**PI O-16:0_20:3**

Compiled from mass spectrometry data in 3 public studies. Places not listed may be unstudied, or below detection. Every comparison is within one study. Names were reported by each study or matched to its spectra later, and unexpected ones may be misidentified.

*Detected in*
A549 cells (Homo sapiens) [1 study]
A549 cells (Homo sapiens with Rickettsia parkeri) [1 study]
testis (Mus musculus) [1 study]
bone marrow-derived macrophages (Mus musculus) [1 study]

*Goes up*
Fads2 knockout vs wild type — testis of 8-10 week old male C57BL/6J mice — 9× (n=3)

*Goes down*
LPS plus IFNγ vs untreated — bone marrow-derived macrophages from mice — 4.4× (n=4)